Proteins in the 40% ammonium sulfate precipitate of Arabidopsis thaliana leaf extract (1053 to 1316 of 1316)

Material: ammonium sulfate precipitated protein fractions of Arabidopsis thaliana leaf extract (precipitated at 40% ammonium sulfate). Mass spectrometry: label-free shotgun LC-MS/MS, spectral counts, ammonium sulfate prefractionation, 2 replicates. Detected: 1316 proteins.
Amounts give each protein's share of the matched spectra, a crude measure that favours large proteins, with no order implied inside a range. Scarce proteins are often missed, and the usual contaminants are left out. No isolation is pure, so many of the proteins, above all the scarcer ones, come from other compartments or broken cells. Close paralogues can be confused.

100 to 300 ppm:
gene	accession	description	usual_location
4CLL9	Q84P23	4-coumarate--CoA ligase-like 9	peroxisome
A8MQW3	A8MQW3		
ABCI8	Q9ZS97	Iron-sulfur cluster assembly SufBD family protein ABCI8, chloroplastic	plastid and chloroplast
ACH2	F4HU51	Acyl-CoA hydrolase 2	peroxisome
ACX1.2	Q9ZQP2	Putative peroxisomal acyl-coenzyme A oxidase 1.2	peroxisome
AED3	O04496	Aspartyl protease AED3	secreted and extracellular space
AGAL1	Q9FT97	Alpha-galactosidase 1	secreted and cell wall
AHASS2	Q9FFF4	Acetolactate synthase small subunit 2, chloroplastic	plastid and chloroplast
AKR4C8	O80944	Aldo-keto reductase family 4 member C8	
ALDH12A1	Q8VZC3	Delta-1-pyrroline-5-carboxylate dehydrogenase 12A1, mitochondrial	mitochondrion
ALDH2C4	Q56YU0	Aldehyde dehydrogenase family 2 member C4	cytoplasm and cytosol
ALDH5F1	Q9SAK4	Succinate-semialdehyde dehydrogenase, mitochondrial	mitochondrion
ALEU	Q8H166	Thiol protease aleurain	vacuole
ALY2	Q8L719	THO complex subunit 4B	nucleus and nucleoplasm
AP22.13	Q94K88	Tetratricopeptide repeat (TPR)-like superfamily protein	
APXS	Q42592	L-ascorbate peroxidase S, chloroplastic/mitochondrial	mitochondrion and plastid
At1g02020	O23673	Nitroreductase family protein	
At1g04350	P93824	1-aminocyclopropane-1-carboxylate oxidase homolog 6	
At1g05350	O23034	Ubiquitin-like modifier-activating enzyme 5	
At1g07080	Q93VQ6	At1g07080/F10K1_15	
At1g09310	Q9ZPZ4	T31J12.3 protein	
At1g15060	Q8RX69	Alpha/beta hydrolase family protein	
At1g26160	Q93ZV1	Metal-dependent phosphohydrolase	
At1g36390	Q9C8X4	GrpE protein homolog	
At1g44820	Q9LPE9	At1g44820	
At1g49975	Q8LFL5	At1g49975	
At1g60420	O80763	Probable nucleoredoxin 1	
At1g60710	Q93ZN2	Probable aldo-keto reductase 4	
At1g61690	Q6NPS1	At1g61690	
At1g66100	Q9C8D6	Probable thionin-2.4	secreted
At1g73090	F4IF29	WD repeat protein	
At1g76010	Q93VA8	Alba DNA/RNA-binding protein	
At2g18110	Q9SI20	Elongation factor 1-delta 2	
At2g20690	Q9SKU8	Riboflavin synthase	
At2g22230	Q9SIE3	3-hydroxyacyl-[acyl-carrier-protein] dehydratase	
At2g25970	O82762	F17H15.1/F17H15.1	
At2g27730	Q9ZUX4	Uncharacterized protein At2g27730, mitochondrial	mitochondrion
At2g29290	Q9ZW13	Tropinone reductase homolog At2g29290	
At2g29320	Q9ZW15	Tropinone reductase homolog At2g29320	
At2g29340	F4IKM1	Tropinone reductase homolog At2g29340	
At2g30170	O64730	Probable protein phosphatase 2C 26	
At2g30720	Q6AWX1	At2g30720	
At2g32160	A0A1P8B0Z8	S-adenosyl-L-methionine-dependent methyltransferases superfamily protein	
At2g34040	O22957	Apoptosis inhibitory protein 5 (API5)	
At2g35410	O82299	Putative chloroplast RNA binding protein	
At2g41950	O23684	At2g41950/T6D20.26	
At2g43180	F4IQ73	Phosphoenolpyruvate carboxylase family protein	
At2g43590	O24658	Endochitinase At2g43590	
At2g44050	O80575	6,7-dimethyl-8-ribityllumazine synthase, chloroplastic	plastid and chloroplast
At2g44760	F4IV18	Dihydroorotate dehydrogenase (DUF3598)	
At3g01920	A0A1I9LM38	DHBP synthase RibB-like alpha/beta domain-containing protein	
At3g05180	Q9MAA1	GDSL esterase/lipase At3g05180	secreted
At3g13800	F4JEJ3	Metallo-hydrolase/oxidoreductase superfamily protein	
At3g15690	Q8GRT9	Putative acetyl-CoA carboxylase biotin-containing subunit	
At3g17020	Q9LSP5	AT3g17020/K14A17_14	
At3g20680	Q9LHQ4	AT3g20680/F3H11_7	
At3g23600	Q9LUG8	AT3g23600/MDB19_9	
At3g26450	Q9LIN0	Major latex protein, putative	
At3g28270	Q9LHD9	UPF0496 protein At3g28270	membrane
At3g28760	B9DHA5	3-dehydroquinate synthase	
At3g50590	A0A1I9LNN0	Transducin/WD40 repeat-like superfamily protein	
At3g52155	Q94BY1	Uncharacterized protein At3g52155, chloroplastic	plastid and chloroplast
At3g53970	Q9M330	Probable proteasome inhibitor	
At4g01870	A0A1P8B8B4	TolB protein-like protein	
At4g02450	F4JHJ0	HSP20-like chaperones superfamily protein	
At4g03200	F4JI63	Catalytics	
At4g11860	Q8LE63	FAM63A-like protein (DUF544)	
At4g27450	Q93V62	AT4g27450/F27G19_50	
At4g28400	Q93YW5	Probable protein phosphatase 2C 58	
At4g28706	F4JM15	PfkB-like carbohydrate kinase family protein	
At4g29490	Q0WUQ7	Metallopeptidase M24 family protein	
At4g29590	Q9SU88	S-adenosyl-L-methionine-dependent methyltransferases superfamily protein	
At4g29670	Q8LCT3	Thioredoxin-like 2-2, chloroplastic	plastid and chloroplast
At5g02240	Q94EG6	Uncharacterized protein At5g02240	
At5g08650	Q9FNM5	Translation factor GUF1 homolog, chloroplastic	plastid and chloroplast
At5g11420	Q9LYE7	BIIDXI-like protein At5g11420	secreted and cell wall
At5g12950	Q9LXU4	Proline-tRNA ligase (DUF1680)	
At5g13200	Q9LYV6	GEM-like protein 5	
At5g14590	Q8LPJ5	Isocitrate dehydrogenase [NADP], chloroplastic/mitochondrial	plastid and chloroplast
At5g16730	Q9LFE4	WEB family protein At5g16730, chloroplastic	plastid and chloroplast
At5g17070	Q8VY58	Serine/threonine-protein phosphatase 4 regulatory subunit-like protein	
At5g17530	F4KH14	Phosphoglucosamine mutase family protein	
At5g18200	Q9FK51	ADP-glucose phosphorylase	
At5g19050	Q94IU8	Alpha/beta-Hydrolases superfamily protein	
At5g25070	Q8L4Q6	Neurofilament light protein	
At5g52190	Q9LTK1	At5g52190	
At5g59540	Q9LTH7	1-aminocyclopropane-1-carboxylate oxidase homolog 12	
At5g66530	Q9FJY6	Glucose-6-phosphate 1-epimerase	
At5g66720	Q9LVQ8	Probable protein phosphatase 2C 80	
ATAB2	Q9SFB3	Protein TAB2 homolog, chloroplastic	plastid and chloroplast
BCE2	Q9M7Z1	Lipoamide acyltransferase component of branched-chain alpha-keto acid dehydrogenase complex, mitochondrial	mitochondrion
BFRUCT3	Q43348	Acid beta-fructofuranosidase 3, vacuolar	membrane and vacuole
BGAL1	Q9SCW1	Beta-galactosidase 1	secreted and extracellular space
BGAL6	Q9FFN4	Beta-galactosidase 6	secreted and extracellular space
BGLU26	O64883	Beta-glucosidase 26, peroxisomal	peroxisome
BGLU40	Q9FZE0	Beta-glucosidase 40	
BOB1	Q9LV09	Protein BOBBER 1	cytoplasm and cytoplasmic granule
BOLA4	Q9LF68	Protein BOLA4, chloroplastic/mitochondrial	plastid and chloroplast
BSL2	Q9SJF0	Serine/threonine-protein phosphatase BSL2	cytoplasm and cell membrane
CAD4	P48523	Cinnamyl alcohol dehydrogenase 4	
CAD5	O49482	Cinnamyl alcohol dehydrogenase 5	
CCOAOMT1	O49499	Caffeoyl-CoA O-methyltransferase 1	
CIP1	F4JZY1	COP1-interactive protein 1	cell membrane and cytoplasm
CLPP3	Q9SXJ6	ATP-dependent Clp protease proteolytic subunit 3, chloroplastic	plastid and chloroplast
COG0212	Q9SRE0	5-formyltetrahydrofolate cyclo-ligase-like protein COG0212	plastid and chloroplast
CPN10-2	O80504	10 kDa chaperonin 2, chloroplastic	plastid and chloroplast
CPN60B3	C0Z361	Chaperonin 60 subunit beta 3, chloroplastic	plastid and chloroplast
CRRSP38	Q9LRJ9	Cysteine-rich repeat secretory protein 38	secreted
CUAO	A0A1P8B956	Amine oxidase	
CURT1B	Q8LCA1	Protein CURVATURE THYLAKOID 1B, chloroplastic	plastid and chloroplast
CYP19-3	Q38867	Peptidyl-prolyl cis-trans isomerase CYP19-3	cytoplasm
CYP26-2	F4HTT6	Peptidyl-prolyl cis-trans isomerase CYP26-2, chloroplastic	plastid and chloroplast
CYP97A3	Q93VK5	Protein LUTEIN DEFICIENT 5, chloroplastic	plastid and chloroplast
CYTC-1	O23138	Cytochrome c-1	mitochondrion
DAPB1	O80574	4-hydroxy-tetrahydrodipicolinate reductase 1, chloroplastic	plastid and chloroplast
DCI1	Q9FHR8	Delta(3,5)-Delta(2,4)-dienoyl-CoA isomerase, peroxisomal	peroxisome
DDB1A	Q9M0V3	DNA damage-binding protein 1a	cytoplasm and nucleus
DJ1D	Q9M8R4	Protein DJ-1 homolog D	
DRG1	Q9LQK0	Developmentally-regulated G-protein 1	cytoplasmic vesicle and cytoplasm
DRG3	Q9SVA6	Developmentally-regulated G-protein 3	
EIF2	O64490	Eukaryotic translation initiation factor 2 gamma subunit	
EIF4B2	Q9SAD7	Eukaryotic translation initiation factor 4B2	nucleus
EMB2369	Q9XEA0	Leucine--tRNA ligase, chloroplastic/mitochondrial	plastid and chloroplast
EMB2761	F4IFC5	Threonine--tRNA ligase, chloroplastic/mitochondrial 2	plastid and chloroplast
EMB3147	Q8RU07	EMBRYO DEFECTIVE 3147	
EXL2	Q9FE06	Protein EXORDIUM-like 2	secreted and extracellular space
F11C1_110	Q9SNE0	Anthranilate N-hydroxycinnamoyl/benzoyltransferase-like protein	
F26G5_50	Q9LXQ2	At3g44100	
F27K7.11	Q9FVP6	3-phosphoshikimate 1-carboxyvinyltransferase	
F6N15.2	O81325	ARM repeat superfamily protein	
FER1	Q39101	Ferritin-1, chloroplastic	plastid and chloroplast
FIP1	Q9SE96	GEM-like protein 1	
FKBP17-1	O81864	Peptidyl-prolyl cis-trans isomerase FKBP17-1, chloroplastic	plastid and chloroplast
FLA13	Q9FFH6	Fasciclin-like arabinogalactan protein 13	cell membrane
FMT	F4J5S1	Clustered mitochondria protein	cytoplasm
FOLD4	O65271	Bifunctional protein FolD 4, chloroplastic	plastid and chloroplast
FPGS1	F4K2A1	Folylpolyglutamate synthase	plastid and chloroplast
FREE1	Q9ASS2	Protein FREE1	cytoplasm and prevacuolar compartment membrane
FSD1	P21276	Superoxide dismutase [Fe] 1, chloroplastic	cell membrane and plastid
FSD2	Q9LU64	Superoxide dismutase [Fe] 2, chloroplastic	plastid and chloroplast
FTSZ1	Q42545	Cell division protein FtsZ homolog 1, chloroplastic	plastid and chloroplast
FYPP1	Q9SX52	Phytochrome-associated serine/threonine-protein phosphatase 1	cytoplasm
GAL1	Q9SEE5	Galactokinase	
GAT1	Q9SEU7	Thioredoxin M3, chloroplastic	plastid and chloroplast
GATC	F4JV80	Glutamyl-tRNA(Gln) amidotransferase subunit C, chloroplastic/mitochondrial	mitochondrion and plastid
GID8	Q84WK5	Protein GID8 homolog	cytoplasm
GLCAK1	Q93ZC9	Glucuronokinase 1	
GLCNAC1PUT1	Q940S3	UDP-N-acetylglucosamine diphosphorylase 1	
GLP1	P94040	Germin-like protein subfamily 3 member 1	secreted and extracellular space
GLY3	Q9C8L4	Persulfide dioxygenase ETHE1 homolog, mitochondrial	mitochondrion
GNAT8	Q9ZV06	GCN5-related N-acetyltransferase 8	cytoplasm and nucleus
GPX6	O48646	Probable phospholipid hydroperoxide glutathione peroxidase 6, mitochondrial	mitochondrion
GSTF7	Q9SRY5	Glutathione S-transferase F7	cytoplasm and cytosol
HGO	Q9ZRA2	Homogentisate 1,2-dioxygenase	
HINT	Q8GYJ9	HISTIDINE TRIAD NUCLEOTIDE-BINDING 2	
HINT1	Q8GUN2	Adenylylsulfatase HINT1	peroxisome and plastid
HISN8	Q9C5U8	Histidinol dehydrogenase, chloroplastic	plastid and chloroplast
HSK	Q8L7R2	Homoserine kinase	plastid and chloroplast
HSP70-16	Q9SAB1	Heat shock 70 kDa protein 16	
IDH1	Q8LFC0	Isocitrate dehydrogenase [NAD] regulatory subunit 1, mitochondrial	mitochondrion
IDH2	P93032	Isocitrate dehydrogenase [NAD] regulatory subunit 2, mitochondrial	mitochondrion
IMPL1	Q94F00	Phosphatase IMPL1, chloroplastic	plastid and chloroplast
IPMS1	Q9LPR4	2-isopropylmalate synthase 1, chloroplastic	plastid and chloroplast
KAC2	A0A1P8BDP7	Kinesin like protein for actin based chloroplast movement 2	
KDSA1	Q9AV97	2-dehydro-3-deoxyphosphooctonate aldolase 1	cytoplasm
KDSA2	Q6NQL4	2-dehydro-3-deoxyphosphooctonate aldolase 2	cytoplasm
LEC	Q9LJR2	Lectin-like protein LEC	secreted and extracellular space
LSF2	Q9SRK5	Phosphoglucan phosphatase LSF2, chloroplastic	plastid and chloroplast
MCA23.20	Q9FIJ5	AT5g47860/MCA23_20	
MDC12.19	Q6GKV1	Protein GET4	cytoplasm and cytosol
MMN10.12	Q9FJF1	Putative GTP-binding protein ara-3	
MQB2.16	Q9FM11	Phosphoglycerate mutase family protein	
MRH10.6	F4K7E0	Nuclear transport factor 2 (NTF2) family protein with RNA binding (RRM-RBD-RNP motifs) domain-containing protein	
MSD1	O81235	Superoxide dismutase [Mn] 1, mitochondrial	mitochondrion
MSRA3	Q9LY14	Peptide methionine sulfoxide reductase A3	cytoplasm and cytosol
MTN1	Q9T0I8	5'-methylthioadenosine nucleosidase	
NAD-ME1	Q9SIU0	NAD-dependent malic enzyme 1, mitochondrial	mitochondrion
ndhJ	P56754	NAD(P)H-quinone oxidoreductase subunit J, chloroplastic	plastid and chloroplast
NFYB2	Q9FGJ3	Nuclear transcription factor Y subunit B-2	nucleus
NFYC9	Q8L4B2	Nuclear transcription factor Y subunit C-9	nucleus
NIT2	P32962	Nitrilase 2	cell membrane
NRPD4	F4JNE0	Nucleotide-sugar transporter family protein	
NRS/ER	Q9LQ04	Bifunctional dTDP-4-dehydrorhamnose 3,5-epimerase/dTDP-4-dehydrorhamnose reductase	
NTR2/NTR1	Q39242	Thioredoxin reductase 2	cytoplasm and mitochondrion
NUDT7	Q9SU14	Nudix hydrolase 7	nucleus and cytoplasm
OTU2	Q9LPT6	OVARIAN TUMOR DOMAIN-containing deubiquitinating enzyme 2	
OVA7	Q8RWT8	Serine--tRNA ligase, chloroplastic/mitochondrial	plastid and chloroplast
P2	Q39173	NADP-dependent alkenal double bond reductase P2	
PAB8	Q9FXA2	Polyadenylate-binding protein 8	cytoplasm and nucleus
PANK2	Q8L5Y9	Pantothenate kinase 2	
PBC1	Q9XI05	Proteasome subunit beta type-3-A	cytoplasm and nucleus
PBE2	Q9LIP2	Proteasome subunit beta type-5-B	cytoplasm and nucleus
PER31	Q9LHA7	Peroxidase 31	secreted
PER34	Q9SMU8	Peroxidase 34	secreted and vacuole
PGDH3	Q9LT69	D-3-phosphoglycerate dehydrogenase 3, chloroplastic	plastid and chloroplast
PGL3	Q84WW2	6-phosphogluconolactonase 3, chloroplastic	plastid and chloroplast
PHOT2	P93025	Phototropin-2	cell membrane
PP2A2	Q07098	Serine/threonine-protein phosphatase PP2A-2 catalytic subunit	cytoplasm and cytosol
PPA2	P21216	Soluble inorganic pyrophosphatase 2	cytoplasm
PPC4-2	O81716	Probable protein phosphatase 2C 21	
PRFB1	Q9LVY0	Peptide chain release factor PrfB1, chloroplastic	plastid and chloroplast
PRXIIB	Q9XEX2	Peroxiredoxin-2B	cytoplasm
PSAT1	Q96255	Phosphoserine aminotransferase 1, chloroplastic	plastid and chloroplast
PSB28	F4JM05	Photosystem II reaction center Psb28 protein	
PTAC6	Q9XI19	PLASTID TRANSCRIPTIONALLY ACTIVE protein 6, chloroplastic	plastid and chloroplast
PTP1	O82656	Protein-tyrosine-phosphatase PTP1	cytoplasm and cytosol
PYR4	O04904	Dihydroorotase, mitochondrial	mitochondrion
PYRB	P49077	Aspartate carbamoyltransferase, chloroplastic	plastid and chloroplast
QPT	Q9ZU32	Nicotinate-nucleotide pyrophosphorylase [carboxylating], chloroplastic	plastid and chloroplast
RAD23D	Q84L30	Ubiquitin receptor RAD23d	nucleus and cytoplasm
RBP45C	Q93W34	Polyadenylate-binding protein RBP45C	nucleus
RBP47B'	Q8VXZ9	Polyadenylate-binding protein RBP47B'	nucleus and cytoplasmic granule
RFS5	Q9FND9	Probable galactinol--sucrose galactosyltransferase 5	
RIBA1	P47924	Bifunctional riboflavin biosynthesis protein RIBA 1, chloroplastic	plastid and chloroplast
RIBA2	Q6NLQ7	Monofunctional riboflavin biosynthesis protein RIBA 2, chloroplastic	plastid and chloroplast
RPI1	Q9C998	Probable ribose-5-phosphate isomerase 1	cytoplasm
RPI4	Q9FI13	Probable ribose-5-phosphate isomerase 4, chloroplastic	plastid and chloroplast
rpl20	P56794	Large ribosomal subunit protein bL20c	plastid and chloroplast
RPL22B	Q9M9W1	Large ribosomal subunit protein eL22z	
RPL30B	Q8VZ19	Large ribosomal subunit protein eL30y	
rpl33	P56796	Large ribosomal subunit protein bL33c	plastid and chloroplast
RPL34B	Q9FE65	Large ribosomal subunit protein eL34y	
RPL37AC	Q8RXU5	Large ribosomal subunit protein eL43y	
RPN11	Q9LT08	26S proteasome non-ATPase regulatory subunit 14 homolog	
rps11	P56802	Small ribosomal subunit protein uS11c	plastid and chloroplast
rps19	P56808	Small ribosomal subunit protein uS19c	plastid and chloroplast
RPS19B/RPS19A	Q9LF30	Small ribosomal subunit protein eS19y	
RPS3AB	Q42262	Small ribosomal subunit protein eS1y	cytoplasm
RPS7A	Q9C514	Small ribosomal subunit protein eS7z	
RRF	Q9M1X0	Ribosome-recycling factor, chloroplastic	plastid and chloroplast
S-ACP-DES5	Q9M879	Stearoyl-[acyl-carrier-protein] 9-desaturase 5, chloroplastic	plastid and chloroplast
SAR1A	O04834	Small COPII coat GTPase SAR1A	endoplasmic reticulum and Golgi
SCPL29	Q949Q7	Serine carboxypeptidase-like 29	secreted
SDRA	Q9S9W2	Short-chain dehydrogenase/reductase SDRA	peroxisome
SEC31B	Q8L611	Protein transport protein SEC31 homolog B	Golgi and endoplasmic reticulum
SG1	Q9LS48	protein SLOW GREEN 1, chloroplastic	plastid and chloroplast
SH3P1	Q9C865	SH3 domain-containing protein 1	cytoplasmic vesicle and clathrin-coated vesicle
SHM3	Q94JQ3	Serine hydroxymethyltransferase 3, chloroplastic	plastid and chloroplast
SKL1	Q9LW20	Probable inactive shikimate kinase like 1, chloroplastic	plastid and chloroplast
sks5	Q9SGR6	AT1G76160 protein	
SKU5	Q9SU40	Monocopper oxidase-like protein SKU5	secreted and cell wall
SNX1	Q9FG38	Sorting nexin 1	cytoplasm and endosome membrane
SPDSYN2/SPDSYN1	O48661	Spermidine synthase 2	
SPP	Q9FIH8	Stromal processing peptidase, chloroplastic	plastid and chloroplast
SRK2B	Q9C958	Serine/threonine-protein kinase SRK2B	
STR1	O64530	Thiosulfate/3-mercaptopyruvate sulfurtransferase 1, mitochondrial	mitochondrion
T21B14.13	Q9LHL7	Aha1 domain-containing protein	
T22P22_200	Q9LYF0	At5g11810	
T5P19_110	Q9LXZ4	GroES-like zinc-binding alcohol dehydrogenase family protein	
TFCE	Q8GRL7	Tubulin-folding cofactor E	cytoplasm
TL20.3	Q8H1Q1	Thylakoid lumenal protein TL20.3, chloroplastic	plastid and chloroplast
TOC159	O81283	Translocase of chloroplast 159, chloroplastic	plastid and chloroplast
TOPP1/TOPP2/TOPP5	P30366	Serine/threonine-protein phosphatase PP1 isozyme 1	nucleus and cytoplasm
UAP56b	F4JWF7	DEAD/DEAH box RNA helicase family protein	
UBA2	P92974	Ubiquitin-activating enzyme E1 2	
UBC36	F4I615	Ubiquitin-conjugating enzyme 36	
UBP12	Q9FPT1	Ubiquitin C-terminal hydrolase 12	
UBP1B	Q9LQI9	Oligouridylate-binding protein 1B	nucleus
UGT71B7	Q9LSY5	UDP-glycosyltransferase 71B7	
UGT78D2	Q9LFJ8	Flavonol 3-O-glucosyltransferase	
VIK	Q9XI87	Serine/threonine-protein kinase VIK	vacuole
VPS26B	F4JJR0	Vacuolar protein sorting 26B	
XTH6	Q8LF99	Probable xyloglucan endotransglucosylase/hydrolase protein 6	secreted and cell wall
ZW9	Q9SLV3	At1g58270/F19C14_8	